SM 18:2;O2/17:0

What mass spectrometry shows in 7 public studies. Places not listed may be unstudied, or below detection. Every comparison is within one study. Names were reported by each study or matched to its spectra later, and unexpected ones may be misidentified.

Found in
  blood plasma (Mus musculus) [3 studies]
  blood plasma (Homo sapiens) [1 study]
  HT-1080 cells (Homo sapiens) [1 study]
  heart (Mus musculus) [1 study]
  heart ventricle (Mus musculus) [1 study]

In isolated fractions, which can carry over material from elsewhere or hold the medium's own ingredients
  skeletal muscle, mitochondria (Homo sapiens) [1 study]
  kidney cortex, mitochondria (Rattus norvegicus) [1 study]

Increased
  alkylglycerol diet vs standard chow, in dilated cardiomyopathy [ventricles of 26-week-old female mice]: 1.5x (n=7)
  alkylglycerol diet vs standard chow, in non-transgenic mice [ventricles of 26-week-old female mice]: 2.2x (n=11)
  alkylglycerol diet vs standard chow, in dilated cardiomyopathy [ventricles of 26-week-old male mice]: 2.3x (n=8)
  alkylglycerol diet vs standard chow, in non-transgenic mice [ventricles of 26-week-old male mice]: 2.5x (n=7)

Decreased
  alkylglycerol diet vs standard chow, in dilated cardiomyopathy [blood plasma of 26-week-old female mice]: 1.6x (n=7)
  alkylglycerol diet vs standard chow, in non-transgenic mice [blood plasma of 26-week-old female mice]: 2x (n=11)